# Danio rerio vtg1 – Vitellogenin 1

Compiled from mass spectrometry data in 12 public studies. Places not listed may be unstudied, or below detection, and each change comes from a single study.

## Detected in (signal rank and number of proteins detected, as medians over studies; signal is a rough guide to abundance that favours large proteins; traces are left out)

• embryo; rank 3 of 1500 (3 studies, 2 to 12)
• gut; rank 18 of 480 (1 study)
• testis; rank 41 of 1100 (1 study)
• ventricle; rank 110 of 5000 (1 study)
• eye; rank 100 of 2700 (1 study)
• heart ventricle; rank 170 of 440 (1 study)
• larval trunk; rank 760 of 5700 (1 study)
• liver; rank 860 of 5200 (1 study)
• sperm; rank 1100 of 4700 (1 study)
• PAC2 cells; rank 4300 of 6400 (1 study)

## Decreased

• day 14 (stationary phase) vs day 8 (exponential phase) — zebrafish PAC2 embryonic cell line cultured cells — 4.6x (n=4)